# Macaca mulatta MYO6 – Unconventional myosin-VI [A7XBL5]

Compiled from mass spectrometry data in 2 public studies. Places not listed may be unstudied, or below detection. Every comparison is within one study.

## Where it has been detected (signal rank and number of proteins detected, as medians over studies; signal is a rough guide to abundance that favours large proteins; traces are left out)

• kidney | #1300 of 5900 (1 study)
• pituitary gland | #1500 of 7200 (1 study)
• duodenum | #1700 of 5900 (1 study)
• lung | #1900 of 6200 (1 study)
• seminal plasma | #1000 of 1600 (1 study)
• adrenal gland | #2200 of 7100 (1 study)
• fallopian tube | #2600 of 6400 (1 study)
• stomach | #2700 of 6600 (1 study)
• thyroid gland | #2600 of 5000 (1 study)
• facial skin | #2200 of 3400 (1 study)
• hippocampus | #2900 of 5800 (1 study)
• cecum | #3100 of 6500 (1 study)
• hypothalamus | #3000 of 6100 (1 study)
• liver | #2700 of 4900 (1 study)
• ileocecum | #3100 of 5300 (1 study)
• supramarginal gyrus | #3300 of 6200 (1 study)
• frontal pole | #3300 of 6000 (1 study)